**Ixodes ricinus V5ICT0 – Phospholipase B-like**

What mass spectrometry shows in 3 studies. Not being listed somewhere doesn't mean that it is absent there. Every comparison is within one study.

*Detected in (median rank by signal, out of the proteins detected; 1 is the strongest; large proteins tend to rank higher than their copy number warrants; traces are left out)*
- midgut; no. 510 of 800 (1 study)

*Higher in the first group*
- midgut of Ixodes ricinus nymphs; 4 weeks after detachment vs 14 days after detachment: quantified only in 4 wk after detachment (n=3)
- midgut of adult female Ixodes ricinus ticks; 5 days of feeding vs unfed: quantified only in 5 days fed (n=3)
- midgut of adult female Ixodes ricinus ticks; 11 days after detachment vs unfed: quantified only in 11 days after detach (n=3)